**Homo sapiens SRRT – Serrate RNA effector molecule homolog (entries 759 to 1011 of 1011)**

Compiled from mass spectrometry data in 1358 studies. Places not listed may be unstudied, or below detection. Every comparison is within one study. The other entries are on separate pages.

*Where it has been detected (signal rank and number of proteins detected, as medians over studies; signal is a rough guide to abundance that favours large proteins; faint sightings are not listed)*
tumor interstitial fluid | no. 1500 of 2200 (1 study)
differentiated neurons | no. 1900 of 3200 (1 study)
sonicate fluid | no. 1700 of 2700 (1 study)
HCC1937 cells | no. 2100 of 4100 (1 study)
HFE145 cells | no. 1700 of 2400 (1 study)
cerebral cortex | no. 2500 of 5500 (4 studies, 2200 to 3800)
thoracic aorta | no. 2900 of 6800 (1 study)
olfactory bulb | no. 1800 of 2700 (1 study)
hippocampus | no. 2400 of 4800 (3 studies, 2400 to 2700)
heart | no. 2100 of 3500 (2 studies, 1400 to 2800)
dorsolateral prefrontal cortex | no. 1900 of 2800 (1 study)
left ventricle | no. 2700 of 5600 (4 studies, 2000 to 3400)
left atrium | no. 2700 of 5300 (1 study)
rectal cancer | no. 2300 of 4000 (1 study)
subcutaneous adipose tissue | no. 2600 of 4800 (2 studies, 2400 to 2700)
paraganglioma | no. 2200 of 3500 (1 study)
perirhinal cortex | no. 2700 of 4900 (1 study)
2-cell embryo | no. 3000 of 6100 (1 study)
sperm | no. 3100 of 6300 (2 studies, 1900 to 4400)
germinal vesicle oocytes | no. 3200 of 6000 (1 study)
carotid atherosclerotic plaque | no. 2700 of 4400 (1 study)
soleus muscle | no. 2500 of 3600 (1 study)
interventricular septum | no. 3100 of 5400 (1 study)
temporal cortex | no. 3000 of 4800 (2 studies, 2900 to 3200)
high-grade glioma | no. 3000 of 4600 (1 study)
organotypic epidermis | no. 3600 of 6700 (1 study)
skeletal muscle | no. 3200 of 4900 (2 studies, 2900 to 3400)
myocardium | no. 4000 of 6000 (1 study)

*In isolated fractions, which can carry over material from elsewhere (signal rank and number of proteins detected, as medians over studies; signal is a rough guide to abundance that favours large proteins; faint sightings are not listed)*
HAP1 cells, nucleus | no. 82 of 2400 (1 study)
HL-60 cells, nucleus | no. 64 of 1300 (1 study)
fibroblasts, nucleus (Homo sapiens with Murine respirovirus) | no. 160 of 6600 (1 study)
HEK293T cells, SEC61b-positive ER membrane vesicles | no. 80 of 1700 (1 study)
PC-3 cells, extracellular vesicles | no. 120 of 3600 (1 study)
Jurkat cells, nucleus | no. 88 of 1900 (1 study)
fibroblasts, nucleus | no. 170 of 6600 (1 study)
REH cells, nucleus | no. 96 of 1400 (1 study)
K562 cells, NP-40-soluble fraction | no. 220 of 5400 (1 study)
HEK293T cells, gel filtration complex fractions | no. 120 of 1500 (1 study)
KU812 cells, RNA-binding proteome | no. 120 of 1400 (1 study)
naive pluripotent stem cells, chromatin | no. 250 of 5600 (1 study)
JEG-3 cells, extracellular vesicles | no. 140 of 1600 (1 study)
Huh7 cells, nucleus | no. 230 of 4200 (1 study)
HEK293 cells, nucleus | no. 130 of 1200 (1 study)
HEK293 cells, nucleoplasm | no. 240 of 3700 (2 studies, 210 to 270)
HEK293F cells, nucleus | no. 290 of 5100 (1 study)
KBM-7 cells, chromatin | no. 240 of 3200 (1 study)
HEK293 cells, Sarkosyl-soluble fraction | no. 260 of 3300 (1 study)
Huh7 cells, cytoplasm | no. 370 of 5700 (1 study)
SU-DHL-5 cells, chromatin | no. 290 of 3400 (1 study)
rhabdomyosarcoma cells, membranes | no. 360 of 4500 (1 study)
HL-60 cells, SMA-resistant membranes | no. 200 of 1400 (1 study)
KM12L4a cells, culture medium | no. 310 of 2700 (1 study)
U2OS cells, microtubule-enriched residue | no. 330 of 2800 (1 study)
LNCaP cells, extracellular vesicles | no. 400 of 3800 (1 study)
NALM-6 cells, SMA-resistant membranes | no. 160 of 580 (1 study)
U2OS cells, chromatin | no. 400 of 3600 (2 studies, 140 to 660)
U2OS cells, nucleus | no. 320 of 2300 (2 studies, 270 to 370)
HCT116 cells, cytoplasm | no. 380 of 3200 (1 study)
HEK293 cells, soluble fraction | no. 450 of 4300 (1 study)
BEAS-2B cells, nucleus | no. 430 of 3600 (1 study)
HEK293T cells, FUS droplets | no. 350 of 2400 (1 study)
iPSC-derived cortical neurons, insoluble fraction | no. 440 of 3200 (1 study)
stomach, ultrafiltrate below 10 kDa | no. 320 of 1700 (1 study)
HCT116 cells, nucleus | no. 440 of 3100 (4 studies, 230 to 1400)
HEK293T cells, microsomes | no. 640 of 6400 (1 study)
kidney organoids, extracellular matrix | no. 480 of 3500 (1 study)
kidney organoids, cellular fraction | no. 530 of 4100 (1 study)
HBEC34-KT cells, culture medium | no. 590 of 5000 (1 study)
RPE1 cells, chromatin | no. 570 of 4600 (1 study)
pancreatic cancer cell lines, nucleus | no. 450 of 2800 (1 study)
plasma cells, cell surface | no. 500 of 3500 (1 study)
OE21 cells, culture medium | no. 300 of 1200 (1 study)
pancreatic cancer cell lines, culture medium | no. 600 of 4100 (1 study)
PC-3 cells, membranes | no. 640 of 4600 (1 study)
HEK293 cells, cytosol | no. 560 of 3500 (1 study)
OMM2.5 cells, extracellular vesicles | no. 380 of 1600 (1 study)
A549 cells, nucleus | no. 380 of 1500 (1 study)
foreskin fibroblasts, nucleus | no. 680 of 4500 (1 study)
colorectal cancer cell lines, culture medium | no. 660 of 4100 (1 study)
IMR-90 cells, insoluble fraction | no. 890 of 7300 (1 study)
MEG-01 cells, secretome | no. 510 of 2300 (1 study)
brain microvascular endothelial cells, extracellular vesicles | no. 570 of 2900 (1 study)
cerebral cortex, sarkosyl-insoluble fraction | no. 470 of 1800 (1 study)
HNSCC cell lines, culture medium | no. 610 of 3000 (1 study)
HEK293 cells, chromatin | no. 760 of 4500 (1 study)
lung cancer cell lines, culture medium | no. 740 of 4100 (1 study)
BLaER1 cells, chromatin | no. 800 of 4800 (1 study)
cancer-associated fibroblasts, culture medium | no. 780 of 4100 (1 study)
MDS-L cells, nucleus | no. 600 of 2400 (1 study)
Expi293F cells, extracellular vesicles | no. 660 of 2900 (1 study)
fibroblasts, mitochondria | no. 610 of 2300 (1 study)
MIA PaCa-2 cells, membranes | no. 600 of 2300 (1 study)
Jurkat cells, extracellular vesicles | no. 820 of 4100 (2 studies, 800 to 850)
MDA-MB-231 cells, nucleus | no. 900 of 4600 (1 study)
apoptotic bodies, extracellular vesicles | no. 630 of 2200 (1 study)
HD-MB03 cells, nucleus | no. 650 of 2200 (1 study)
H1299 cells, nuclear inclusions | no. 820 of 3300 (1 study)
engineered vascular tissue, ECM-enriched extract (guanidine) | no. 1300 of 7800 (1 study)
fibroblasts, cytosol | no. 1100 of 6100 (1 study)
T128 cells, cell surface | no. 770 of 2800 (1 study)
BxPC-3 cells, culture medium | no. 760 of 2600 (1 study)
fetal cortex cerebroids, soluble ECM fraction | no. 830 of 2800 (1 study)
engineered vascular tissue, soluble extract | no. 1400 of 8100 (1 study)
16HBE14o- cells, microvesicles | no. 980 of 3800 (1 study)
fibroblasts, cytosol (Homo sapiens with Murine respirovirus) | no. 1300 of 5900 (1 study)
LAPC-4 cells, extracellular vesicles | no. 1300 of 5600 (1 study)
MDA-MB-231 cells, membranes | no. 1200 of 4300 (1 study)
LS1034 cells, culture medium | no. 1600 of 5700 (1 study)
fibroblasts, organelles | no. 1700 of 6700 (1 study)
angular gyrus, sarkosyl-insoluble fraction | no. 1800 of 7500 (1 study)
HEK293F cells, cytoplasm | no. 1700 of 5700 (1 study)
cerebral cortex, microvessels | no. 1800 of 6100 (1 study)

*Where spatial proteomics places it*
nucleus | NCI-H1568 cells, NCI-H1975 cells, NCI-H2009 cells, NCI-H727 cells, MRC-5 cells, U2OS cells, liver, HEK293 cells, SGBS adipocytes, SGBS preadipocytes, THP-1 cells, iNeurons
nucleosol | HCC827 cells, MCF7 cells, NCI-H322 cells

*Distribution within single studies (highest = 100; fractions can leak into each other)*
embryonic stem cells 100, 2102Ep cells 67, foreskin fibroblasts 40
stromal vascular fraction 100, white adipose tissue 48, adipocytes 31
PANC-1 cells 100, PANC-1 and stellate cell co-culture 86
PANC-1 cells 100, PANC-1 and stellate cell co-culture 91, pancreatic stellate cells 23
fractions of neural stem cells: nucleus 100, whole 48, cytosol 40
fractions of HEK293T cells: whole 100, microsomes 69, REEP5-positive ER membrane vesicles 35
fractions of HEK293T cells: SEC61b-positive ER membrane vesicles 100, whole 24, microsomes 13
fractions of MDA-MB-231 cells: small extracellular vesicles 100, large extracellular vesicles 38, blebbisomes 18, motile vesicles 10

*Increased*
SARS-CoV-2 infection vs mock [primary human brain astrocytes cultured from healthy cortical tissue]: 1.4x (n=3)
HIV-1 and SARS-CoV-2 co-infection vs mock [primary human brain astrocytes cultured from healthy cortical tissue]: 1.7x (n=3)
triple-negative breast tumor vs matched adjacent non-tumor tissue [surgically resected breast tissue from patients with triple-negative breast cancer]: 1.6x (n=9)
active eosinophilic esophagitis vs controls without active disease [esophageal biopsies from people]: 1.7x (n=15)
hypoxia (1% O2, 1 week) vs normoxia (21% O2) [human HEK293 wild-type cells]: 1.5x (n=3)
day 7 vs day 0 of differentiation [human imBMEP-A immortalized bone marrow erythroid progenitor cells]: 1.7x (n=8)
9 days of differentiation vs undifferentiated iPSCs [human iPSC-derived NGN2-induced glial-free excitatory neurons (igNeurons) differentiated from iPSCs]: 4.4x (n=3)
day 40 neurons vs undifferentiated iPSCs [human iPSC-derived NGN2-induced glial-free excitatory neurons (igNeurons) differentiated from iPSCs]: 5.8x (n=3)
iPSC 201B7 vs parental dermal fibroblasts [human induced pluripotent stem cells 201B7 vs human dermal fibroblasts HDF1388 in culture]: 2.1x (n=3)
JC polyomavirus infection (day 14) vs mock infection [small extracellular vesicles from the supernatant of human iPSC-derived astrocytes]: 10x (n=4)
JC polyomavirus infection (day 21) vs mock infection [small extracellular vesicles from the supernatant of human iPSC-derived astrocytes]: 18x (n=4)
H1N1 (MOI 5, 5 days) vs mock infection [human iPSC-derived (KOLF2.1J) neurons differentiated for 21 days]: 1.5x (n=3)
hepatocellular carcinoma tumor vs adjacent non-tumor tissue [liver tissue from patients with hepatocellular carcinoma]: 2.3x (n=124)
lymphocyte-rich hepatocellular carcinoma vs adjacent normal tissue [formalin-fixed paraffin-embedded liver tissue from patients with hepatocellular carcinoma]: 1.5x (n=13)
bicalutamide-resistant vs parental [human LNCaP prostate cancer cells grown as 3D organoids in matrix]: 1.8x (n=4)
apalutamide-resistant vs parental [human LNCaP prostate cancer cells grown as 3D organoids in matrix]: 1.8x (n=4)
lung adenocarcinoma vs matched adjacent normal lung [surgically resected lung tissue from lung adenocarcinoma patients]: 2.4x (n=22)
large cell neuroendocrine carcinoma vs adenocarcinoma [early-stage non-small cell lung cancer tumours]: 1.3x (n=10)
doxycycline-induced expanded PABPN1 (Ala16) vs vehicle [cytosolic fraction of human MB135 myoblasts with inducible PABPN1 Ala16]: 1.6x (n=3)
doxycycline-induced expanded PABPN1 (Ala16) vs vehicle [soluble nuclear fraction of human MB135 myoblasts with inducible PABPN1 Ala16]: 1.6x (n=3)
co-culture with neural progenitor cells vs spheroids alone [human MCF-7 breast cancer cells FACS-sorted from 3D spheroids]: 1.4x (n=4)
100 nM crenolanib vs DMSO control [extracellular vesicles secreted by human MOLM-14 acute myeloid leukemia cells]: 1.4x (n=3)
10 nM crenolanib plus 50 nM HPI-1 vs DMSO control [extracellular vesicles secreted by human MOLM-14 acute myeloid leukemia cells]: 1.4x (n=3)
acinar cell carcinoma vs normal [formalin-fixed paraffin-embedded pancreas tissue from people]: 2x (n=9)
pancreatoblastoma vs normal [formalin-fixed paraffin-embedded pancreas tissue from people]: 2.8x (n=9)
pancreatic ductal adenocarcinoma vs normal [formalin-fixed paraffin-embedded pancreas tissue from people]: 1.7x (n=9)
PRDX6 knockout vs wild type [human SNU475 hepatocarcinoma cells]: 1.9x (n=4)
oxaliplatin vs untreated, both with scramble siRNA [human SW620 colorectal cancer cells]: 2.4x (n=3)
oxaliplatin vs untreated, both with OGT knockdown [human SW620 colorectal cancer cells]: 1.9x (n=3)
TNF plus Smac mimetic plus IDN-6556 (7 h) vs untreated [culture supernatant of human U937 cells]: 2.3x (n=4)

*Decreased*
EBV infection (28 days) vs uninfected [primary B cells isolated from human peripheral blood and cultured]: 1.4x (n=3)
120 days of differentiation vs undifferentiated stem cells [human neocortex-derived neuroepithelial stem cell cultures]: 1.7x (n=2)
Alzheimer's disease (Braak 4-6) vs non-demented controls (Braak 0-3) [frontal cortex tissue homogenates from human donors]: 1.6x (n=30)
cerebral amyloid angiopathy vs non-demented controls (Braak 0-3) [frontal cortex tissue homogenates from human donors]: 1.7x (n=5)
Httex1 72Q vs Httex1 16Q [urea-soluble insoluble fraction of human HEK293 cells transfected with huntingtin exon 1 constructs]: 2x (n=3)
cysteine-free medium vs complete medium (24 h) [human HEK293T cells]: 1.6x (n=4)
day 12 of hepatogenic differentiation vs day 0 undifferentiated [human induced pluripotent stem cells undergoing hepatogenic differentiation]: 1.8x (n=4)
day 12 of HC3X differentiation vs day 0 undifferentiated [human induced pluripotent stem cells undergoing hepatogenic differentiation]: 2.1x (n=4)
day 20 of HC3X differentiation vs day 0 undifferentiated [human induced pluripotent stem cells undergoing hepatogenic differentiation]: 2.3x (n=4)
ionizing radiation-induced senescence vs proliferating cells [human hTERT RPE-1 retinal pigment epithelial cells]: 2.4x (n=4)
day 60 vs day 5 of maturation, cTnC D65A mutant [human iPSC-derived cardiomyocytes]: 3x (n=3)
day 7 of neuronal differentiation vs undifferentiated iPSCs [human KOLF2.1J iPSCs differentiated into neurons in culture]: 1.8x (n=5)
day 10 of neuronal differentiation vs undifferentiated iPSCs [human KOLF2.1J iPSCs differentiated into neurons in culture]: 1.8x (n=5)
day 14 of neuronal differentiation vs undifferentiated iPSCs [human KOLF2.1J iPSCs differentiated into neurons in culture]: 2.3x (n=5)
day 21 of neuronal differentiation vs undifferentiated iPSCs [human KOLF2.1J iPSCs differentiated into neurons in culture]: 2.3x (n=5)
day 28 of neuronal differentiation vs undifferentiated iPSCs [human KOLF2.1J iPSCs differentiated into neurons in culture]: 2.6x (n=5)
day 21 of differentiation vs day 0 iPSCs [human Ff-I01 iPSCs differentiated into hepatocyte-like cells in 2D culture]: 1.7x (n=3)
MYLIP knockdown vs non-targeting control [lysosomes isolated by Lyso-IP from human K562 CRISPRi cells (total lysosomal extract)]: 1.5x (n=3)
ATP6V1E1 knockdown vs non-targeting control [lysosomes isolated by Lyso-IP from human K562 CRISPRi cells (total lysosomal extract)]: 2.3x (n=3)
fibrotic honeycomb airways vs non-fibrotic control airways [airway cells laser-microdissected from human lung tissue sections]: 1.7x (n=6)
M1 macrophages vs monocytes [monocyte-derived myeloid cells from healthy human blood donors vs monocytes from healthy human blood donors]: 2x (n=3)
M2 macrophages vs monocytes [monocyte-derived myeloid cells from healthy human blood donors vs monocytes from healthy human blood donors]: 2x (n=3)
palbociclib (7 days) vs DMSO, in serum-containing medium [human MDA-MB-231 breast cancer cells]: 1.9x (n=2)
palbociclib (7 days) vs DMSO, serum-free medium for the last 24 h [human MDA-MB-231 breast cancer cells]: 1.7x (n=3)
formalin-fixed paraffin-embedded vs fresh frozen preservation [WHO grade I meningioma tumour tissue from patients]: 2.9x (n=8)
PMA vs untreated [human MO3.13 oligodendroglial cell line]: 1.6x (n=3)
day 8 vs day 0 of neuronal induction, 2D culture [human ReNcell neural stem cells differentiated into neurons]: 1.4x (n=2)
day 18 vs day 0 of neuronal induction, 2D culture [human ReNcell neural stem cells differentiated into neurons]: 1.6x (n=2)
day 8 vs day 0 of neuronal induction, 3D culture [human ReNcell neural stem cells differentiated into neurons]: 1.3x (n=2)
day 18 vs day 0 of neuronal induction, 3D culture [human ReNcell neural stem cells differentiated into neurons]: 1.4x (n=2)
periprosthetic joint infection vs non-infectious arthroplasty failure [sonicate fluid from arthroplasty components removed at revision surgery from people]: 1.6x (n=24)
aging vs control [human WI-38 fibroblast cells]: 2.1x

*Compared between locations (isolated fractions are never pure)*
embryonal carcinoma cells vs foreskin fibroblasts [Homo sapiens]: 1.8x higher (n=3)
primary adipocytes vs stromal vascular fraction [Homo sapiens]: 3.2x lower (n=7)
isolated cerebral vessels vs bulk cortical tissue [cortical brain tissue of healthy adult humans]: 2.2x higher (n=4)
nucleus vs cytoplasm in mock-infected cells [Homo sapiens cultured cells]: 9.9x higher (n=4)
cultured fibroblasts vs cultured keratinocytes [Homo sapiens]: 2.7x lower (n=5)
embryonic stem cells vs foreskin fibroblasts [Homo sapiens]: 2.5x higher (n=3)
fibroblasts vs iPSCs [Homo sapiens]: 1.4x lower (n=3)
foreskin fibroblasts vs H9 embryonic stem cells [Homo sapiens]: 1.4x lower (n=3)
foreskin fibroblasts vs HS980 embryonic stem cells [Homo sapiens]: 1.5x lower (n=3)
nuclear vs cytoplasmic fraction, mock-infected [Homo sapiens foreskin fibroblasts]: 4x higher (n=3)
nuclear fraction vs cytoplasmic fraction [Homo sapiens HEK293F cells]: 9.2x higher (n=4)
microsomes vs cell lysate [human HEK293T cells expressing cleavable epitope-tagged REEP5]: 1.5x lower (n=3)
microsomes vs cell lysate [human HEK293T cells expressing cleavable epitope-tagged SEC61b]: 1.9x lower (n=3)
HUVECs vs iPSCs [Homo sapiens]: 1.9x lower (n=3)
neurites vs somata, wild-type ZNF804A [Homo sapiens iPSC-derived cortical neurons]: 2.6x lower (n=5)
CD44-negative GLAST-negative oligodendrocyte-like cells vs CD44-positive GLAST-positive astrocyte-like cells [sorted cells of the IDH1-mutant astrocytoma-derived line LGG275 after growth factor withdrawal]: 1.8x higher (n=3)
MoVes vs small EVs [extracellular vesicles from human MDA-MB-231 breast cancer cells]: 9.4x lower (n=3)
nucleus vs whole cell input [human neural stem cells]: 2.1x higher (n=4)
nucleus vs cytosol [human neural stem cells]: 2.4x higher (n=4)
stroma vs tumor epithelium [Homo sapiens]: 2.6x lower (n=15)
small extracellular vesicles vs cell lysate [human SW480 colorectal cancer cells]: quantified only in SW480 lysate (n=3)
small membrane-bound remnants vs cell lysate [human SW480 colorectal cancer cells]: 2.3x lower (n=3)
small membrane-bound remnants vs cell lysate [human SW620 colorectal cancer cells]: quantified only in SW620 lysate (n=3)
whole adipose tissue vs stromal vascular fraction [Homo sapiens]: 2x lower (n=7)

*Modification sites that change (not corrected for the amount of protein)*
S136 phosphorylation (Q9BXP5): 30 min anti-IgM stimulation vs unstimulated, both with DMSO solvent [human BL-2 Burkitt lymphoma cells]: 1.6x higher (n=2)
S136 phosphorylation (Q9BXP5): 10% serum (10 min) vs untreated [human cardiac myocytes (HCM) in culture]: 7.8x higher (n=4)
S136 phosphorylation (Q9BXP5): 10% serum (10 min) vs untreated [human DLD-1 cells]: 14x higher (n=4)
S136 phosphorylation (Q9BXP5): 10% serum (10 min) vs untreated [human HaCaT cells]: 17x higher (n=4)
S136 phosphorylation (Q9BXP5): 10% serum (10 min) vs untreated [human ML-1 cells]: 13x higher (n=4)
S136 phosphorylation (Q9BXP5): USP7 inhibitor (2 h) vs untreated [human retinal pigment epithelial cells]: 1.7x higher (n=3)
S136 phosphorylation (Q9BXP5): USP7 inhibitor (4 h) vs untreated [human retinal pigment epithelial cells]: 2.3x higher (n=2)
S136 phosphorylation (Q9BXP5): okadaic acid vs untreated [human retinal pigment epithelial cells]: 9.6x higher (n=3)
S136 phosphorylation (Q9BXP5): SCF (8 min) vs untreated [human skin-derived mast cells cultured from skin]: quantified only in SCF 8 min (n=3)
S21 phosphorylation (Q9BXP5): USP7 inhibitor (2 h) vs untreated [human retinal pigment epithelial cells]: 1.4x higher (n=3)
S21 phosphorylation (Q9BXP5): USP7 inhibitor (4 h) vs untreated [human retinal pigment epithelial cells]: 1.7x higher (n=2)
S21 phosphorylation (Q9BXP5): okadaic acid vs untreated [human retinal pigment epithelial cells]: 1.9x higher (n=3)
S21 phosphorylation (Q9BXP5): 4 days vs 0 min of differentiation [human pluripotent stem cells differentiating into cerebral organoids]: 1.5x higher (n=4)
S21 phosphorylation (Q9BXP5): 8 days vs 0 min of differentiation [human pluripotent stem cells differentiating into cerebral organoids]: 1.7x higher (n=4)
S21 phosphorylation (Q9BXP5): MRTX1257 (72 h) vs DMSO [human SW837 colorectal cancer cells]: 1.7x lower (n=4)
S26 phosphorylation (Q9BXP5): MRTX1257 (24 h) vs DMSO [human MIA PaCa-2 pancreatic cancer cells]: 1.4x lower (n=4)
S26 phosphorylation (Q9BXP5): vvDD-IL2 vaccinia virus infection vs mock [human PANC-1 pancreatic carcinoma cells]: 1.4x higher (n=4)
S26 phosphorylation (Q9BXP5): USP7 inhibitor (4 h) vs untreated [human retinal pigment epithelial cells]: 1.8x higher (n=2)
S26 phosphorylation (Q9BXP5): okadaic acid vs untreated [human retinal pigment epithelial cells]: 4.3x higher (n=3)
S26 phosphorylation (Q9BXP5): DYRK1B-SFB overexpression (doxycycline, 36 h) vs DYRK1B control line [human RPE1 epithelial cells]: 1.4x lower (n=2)
S26 phosphorylation (Q9BXP5): 8 days vs 0 min of differentiation [human pluripotent stem cells differentiating into cerebral organoids]: 1.4x higher (n=4)
S319 phosphorylation (Q9BXP5): activation for 6 h vs unstimulated [human Jurkat T cells]: 2.8x higher (n=3)
S319 phosphorylation (Q9BXP5): activation for 18 h vs unstimulated [human Jurkat T cells]: 4.6x lower (n=3)
S319 phosphorylation (Q9BXP5): vvDD-IL2 vaccinia virus infection vs mock [human PANC-1 pancreatic carcinoma cells]: 1.7x higher (n=4)
S320 phosphorylation (Q9BXP5): vvDD-IL2 vaccinia virus infection vs mock [human PANC-1 pancreatic carcinoma cells]: 1.4x higher (n=4)
S4 phosphorylation (Q9BXP5): CT45 siRNA vs control siRNA, carboplatin [human 59M ovarian cancer cells]: 2x lower (n=4)
S4 phosphorylation (Q9BXP5): mavacamten vs DMSO control [human cardiac organoids derived from pluripotent stem cells in culture]: 75x higher (n=4)
S4 phosphorylation (Q9BXP5): nifedipine vs DMSO control [human cardiac organoids derived from pluripotent stem cells in culture]: 49x higher (n=4)
S4 phosphorylation (Q9BXP5): USP7 inhibitor (4 h) vs untreated [human retinal pigment epithelial cells]: 3.1x lower (n=2)
S4 phosphorylation (Q9BXP5): kinase-dead DYRK1A(K188R)-SFB vs wild-type DYRK1A-SFB overexpression [human RPE-1 retinal pigment epithelial cells]: 2.8x higher (n=4)
S493 phosphorylation (Q9BXP5): DYRK1B-SFB overexpression (doxycycline, 36 h) vs DYRK1B control line [human RPE1 epithelial cells]: 1.4x higher (n=2)
S540 phosphorylation (Q9BXP5): 10% serum (10 min) vs untreated [human DLD-1 cells]: 1.5x lower (n=4)
S540 phosphorylation (Q9BXP5): copanlisib plus subasumstat (24 h) vs vehicle control (24 h) [human pancreatic ductal adenocarcinoma cells]: 1.7x higher (n=3)
S540 phosphorylation (Q9BXP5): 2 µM rosiglitazone vs solvent control [differentiated human SGBS adipocytes at day 12]: 2x higher (n=4)
S540 phosphorylation (Q9BXP5): differentiated adipocytes (solvent) vs preadipocytes [differentiated human SGBS adipocytes at day 12 vs human SGBS preadipocytes]: 2.6x lower (n=4)
S579 phosphorylation (Q9BXP5): cisplatin for 24 h vs untreated, V5-CT45 cells [human OVCAR5 ovarian cancer cells]: quantified only in CT45 cisplatin 24h (n=4)
S67 phosphorylation (Q9BXP5): MRTX1257 (24 h) vs DMSO [human NCI-H358 lung cancer cells]: 1.4x higher (n=4)
S67 phosphorylation (Q9BXP5): cisplatin for 24 h vs untreated, V5 control cells [human OVCAR5 ovarian cancer cells]: 2.9x higher (n=4)
S67 phosphorylation (Q9BXP5): cisplatin for 24 h vs untreated, V5-CT45 cells [human OVCAR5 ovarian cancer cells]: 2.1x higher (n=4)
S67 phosphorylation (Q9BXP5): MRTX1257 (72 h) vs DMSO [human SW837 colorectal cancer cells]: 1.4x higher (n=4)
T544 phosphorylation (Q9BXP5): okadaic acid vs untreated [human retinal pigment epithelial cells]: 1.4x lower (n=3)
T544 phosphorylation (Q9BXP5): 2 µM rosiglitazone vs solvent control [differentiated human SGBS adipocytes at day 12]: 1.5x higher (n=4)
T544 phosphorylation (Q9BXP5): differentiated adipocytes (solvent) vs preadipocytes [differentiated human SGBS adipocytes at day 12 vs human SGBS preadipocytes]: 2x lower (n=4)
T544 phosphorylation (Q9BXP5): 4 days vs 0 min of differentiation [human pluripotent stem cells differentiating into cerebral organoids]: 1.4x higher (n=4)
T544 phosphorylation (Q9BXP5): 10 µM ALGERNON (72 h) vs untreated [human U251 glioblastoma cells]: 2x lower (n=4)